RPN7 (Proteasome regulatory particle lid subunit) in Candida albicans

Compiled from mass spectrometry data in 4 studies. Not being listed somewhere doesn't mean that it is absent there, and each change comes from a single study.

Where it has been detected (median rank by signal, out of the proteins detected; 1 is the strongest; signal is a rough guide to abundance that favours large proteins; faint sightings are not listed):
- cultured cells	rank 580 of 3600 (3 studies, 570 to 1000)
- bone marrow-derived macrophages (Mus musculus with Candida albicans)	rank 2800 of 9300 (1 study)

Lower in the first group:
- Candida albicans SC5314 cells; Spider medium vs YNB minimal medium: 1.6× (n=4)